At5g58950 – Protein kinase superfamily protein in Arabidopsis thaliana [AT5G58950]

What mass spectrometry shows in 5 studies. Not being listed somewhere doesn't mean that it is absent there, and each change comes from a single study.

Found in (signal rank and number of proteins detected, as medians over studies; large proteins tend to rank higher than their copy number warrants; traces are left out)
• seedling  rank 2900 of 5800 (1 study)
• seed  rank 4100 of 7800 (1 study)
• whole plant  rank 6100 of 10000 (1 study)

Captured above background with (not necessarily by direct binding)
• MKK1-TurboID pull-down vs TurboID alone, in streptavidin-enriched biotinylated proteins from aerial parts of estradiol-induced transgenic Arabidopsis thaliana plants: quantified only in MKK1-TurboID (n=3)
• MKK2-TurboID pull-down vs TurboID alone, in streptavidin-enriched biotinylated proteins from aerial parts of estradiol-induced transgenic Arabidopsis thaliana plants: quantified only in MKK2-TurboID (n=3)
• TurboID-YFP-LTI6b pull-down vs no-bait background control, in Col-0, in streptavidin pull-downs from 5-day-old Arabidopsis thaliana whole seedlings: quantified only in Col-0 LTI6b bait (n=3)
• TurboID-YFP-LTI6b pull-down vs untagged Col-0 background, in streptavidin pull-downs from biotin-treated Col-0 seedlings expressing TurboID-YFP-LTI6b vs streptavidin pull-downs from biotin-treated Col-0 seedlings without TurboID construct: quantified only in LTI6b in Col-0 (n=3)
• TurboID-YFP-LTI6b pull-down vs untagged rhm1-1 background, in streptavidin pull-downs from biotin-treated rhm1-1 mutant seedlings expressing TurboID-YFP-LTI6b vs streptavidin pull-downs from biotin-treated rhm1-1 mutant seedlings without TurboID construct: quantified only in LTI6b in rhm1-1 (n=3)